Hordeum vulgare A0A287RR43 – HATPase_c domain-containing protein

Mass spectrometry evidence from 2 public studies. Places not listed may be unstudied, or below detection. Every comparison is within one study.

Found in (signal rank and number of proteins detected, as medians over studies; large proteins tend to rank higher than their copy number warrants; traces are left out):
* root  no. 5 of 1900 (1 study)
* root tip  no. 12 of 3900 (1 study)
* shoot  no. 9 of 1800 (1 study)

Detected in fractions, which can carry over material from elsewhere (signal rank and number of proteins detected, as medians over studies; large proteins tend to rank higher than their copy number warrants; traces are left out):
* root tip, chromosome-depleted fraction  no. 11 of 4200 (1 study)
* root tip, chromosomes  no. 51 of 3400 (1 study)